# Fjoh_4815, RagB/SusD domain protein, Flavobacterium johnsoniae

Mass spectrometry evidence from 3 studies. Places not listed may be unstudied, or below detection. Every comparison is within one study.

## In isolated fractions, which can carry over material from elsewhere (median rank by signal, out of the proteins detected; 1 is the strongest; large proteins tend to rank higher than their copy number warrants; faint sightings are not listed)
- cultured cells, outer membrane	rank 26 of 1800 (1 study)
- cultured cells, membranes	rank 72 of 1700 (2 studies, 22 to 120)
- cultured cells, culture medium	rank 91 of 1200 (1 study)
- cultured cells, soluble fraction	rank 130 of 2400 (1 study)

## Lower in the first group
- BamA depletion (aTC removed 6 h) vs BamA induced (with aTC), in membranes of Flavobacterium johnsoniae UW101 bamA depletion strain grown in CYE medium: 2.1-fold (n=3)